## 5570663 (Calcyphosine-like calmodulin domain) in Aedes aegypti

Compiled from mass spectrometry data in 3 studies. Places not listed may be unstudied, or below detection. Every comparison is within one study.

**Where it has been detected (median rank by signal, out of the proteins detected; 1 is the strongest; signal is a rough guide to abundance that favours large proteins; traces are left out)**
- testis (Aedes aegypti with Wolbachia pipientis)	no. 780 of 2400 (1 study)
- Aag-2 cells	no. 620 of 1400 (1 study)
- Aag-2 cells (Aedes aegypti with Chikungunya virus)	no. 760 of 1300 (1 study)
- midgut	no. 1300 of 2900 (1 study)

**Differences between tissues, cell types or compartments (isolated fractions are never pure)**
- early embryo vs testis — Aedes aegypti — quantified only in testis (n=3)